**A0A131XPJ4 – putative elongation factor tu mitochondrial in Ixodes ricinus**

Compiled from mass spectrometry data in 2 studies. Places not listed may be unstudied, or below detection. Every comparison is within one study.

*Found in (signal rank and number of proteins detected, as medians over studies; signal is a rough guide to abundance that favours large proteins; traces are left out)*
* midgut; no. 310 of 930 (2 studies, 290 to 340)

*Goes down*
* midgut of adult female Ixodes ricinus ticks | 4 days after detachment vs unfed | 3.1× (n=3)
* midgut of adult female Ixodes ricinus ticks | 11 days after detachment vs unfed | 2.9× (n=3)